# Felis catus Sorting nexin (SNX9)

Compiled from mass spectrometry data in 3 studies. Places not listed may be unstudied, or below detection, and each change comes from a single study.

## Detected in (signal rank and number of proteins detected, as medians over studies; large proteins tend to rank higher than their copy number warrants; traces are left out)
* renal cortex | rank 1000 of 2600 (1 study)
* connective tissue | rank 1100 of 1800 (1 study)
* renal medulla | rank 1300 of 2400 (1 study)
* oocytes | rank 1800 of 3200 (1 study)